## Macaca mulatta PDXK – Pyridoxal kinase

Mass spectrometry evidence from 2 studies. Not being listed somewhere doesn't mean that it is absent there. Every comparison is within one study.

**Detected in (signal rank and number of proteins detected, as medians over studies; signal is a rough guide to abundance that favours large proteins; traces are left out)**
  hypothalamus; #470 of 6100 (1 study)
  supramarginal gyrus; #600 of 6200 (1 study)
  superior temporal gyrus; #670 of 6000 (1 study)
  hippocampus; #670 of 5800 (1 study)
  primary visual cortex; #320 of 1200 (1 study)
  entorhinal cortex; #330 of 1300 (1 study)
  frontal pole; #810 of 6000 (1 study)
  dorsolateral prefrontal cortex; #360 of 1100 (1 study)
  duodenum; #1200 of 5900 (1 study)
  ovary; #1300 of 4400 (1 study)
  kidney; #1600 of 5900 (1 study)
  liver; #1500 of 4900 (1 study)
  stomach; #1900 of 6600 (1 study)
  thyroid gland; #1700 of 5000 (1 study)
  skeletal muscle; #1100 of 2000 (1 study)
  fallopian tube; #2200 of 6400 (1 study)
  spleen; #2500 of 6400 (1 study)
  thymus; #2600 of 6800 (1 study)
  ileocecum; #2500 of 5300 (1 study)
  heart; #2200 of 3300 (1 study)
  carotid artery; #2700 of 4500 (1 study)